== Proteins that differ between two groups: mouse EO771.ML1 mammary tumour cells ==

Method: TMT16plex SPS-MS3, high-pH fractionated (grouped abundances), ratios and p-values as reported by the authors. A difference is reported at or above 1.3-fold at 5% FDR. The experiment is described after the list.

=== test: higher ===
Ccs (Copper chaperone for superoxide dismutase) [Q9WU84]: 1.8×; Coa3 (Cytochrome c oxidase assembly factor 3 homolog, mitochondrial) [Q9D2R6]: 1.5×; Coa5 (Cytochrome c oxidase assembly factor 5) [Q99M07]: 1.5×; Chchd2 (Coiled-coil-helix-coiled-coil-helix domain-containing protein 2) [Q9D1L0]: 1.5×; Dbn1 (Drebrin) [Q9QXS6]: 1.5×; Zcchc24 (Zinc finger CCHC domain-containing protein 24) [B2RVL6]: 1.3×; Rab5a (Ras-related protein Rab-5A) [Q9CQD1]: 1.3×; Pla2g6 (Phospholipase A2, group VI) [Q7TPX2]: 1.3×.

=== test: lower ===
COX2 (Cytochrome c oxidase subunit 2) [A0A023J6F3]: 5×; Cox6b1 (Cytochrome c oxidase subunit 6B1) [P56391]: 3.1×; Cox7a2 (Cytochrome c oxidase subunit 7A2, mitochondrial) [P48771]: 2.5×; Ndufa4 (Cytochrome c oxidase subunit NDUFA4) [Q62425]: 2×; Pcolce (Procollagen C-endopeptidase enhancer protein) [Q3UIP2]: 1.7×; Spred2 (Sprouty-related, EVH1 domain-containing protein 2) [Q5SRF8]: 1.7×; Metap2 (Methionine aminopeptidase 2) [O08663]: 1.6×; Grcc10 (Protein C10) [O35127]: 1.6×; Retsat (All-trans-retinol 13,14-reductase) [H3BJ51]: 1.5×; Cox7c (Cytochrome c oxidase subunit 7C, mitochondrial) [P17665]: 1.5×; Cox4i1 (Cytochrome c oxidase subunit 4 isoform 1, mitochondrial) [P19783]: 1.4×; Hmox1 (Uncharacterized protein) [Q3U5H8]: 1.4×; Prelid1 (PRELI domain-containing protein 1, mitochondrial) [Q8R107]: 1.4×; Lamb2 (Laminin subunit beta-2) [Q61292]: 1.4×; Ablim1 (Actin-binding LIM protein 1) [E9QK41]: 1.3×; Endog (Endonuclease G, mitochondrial) [O08600]: 1.3×.

The comparison: tetrathiomolybdate (48 h) vs untreated. Tetrathiomolybdate is an orally available copper chelator studied as a treatment to prevent metastasis in triple-negative breast cancer. Copper is a cofactor for several enzymes, including cytochrome c oxidase (mitochondrial Complex IV), whose catalytic subunits carry three copper atoms, and superoxide dismutase 1. Lung-metastatic EO771.ML1 mouse mammary carcinoma cells were grown with tetrathiomolybdate for 48 hours and compared with untreated cells.

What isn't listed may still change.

The decreases are dominated by cytochrome c oxidase subunits (COX2, COX6B1, COX7A2, NDUFA4, COX7C, COX4I1), consistent with Complex IV failing to assemble and being degraded when its copper centres cannot be loaded. On the other side, the copper chaperone for superoxide dismutase (CCS) rises, a recognised response to copper deficiency because this chaperone is normally turned over in a copper-dependent manner, and the Complex IV assembly factors COA3 and COA5 and the mitochondrial protein CHCHD2 also go up.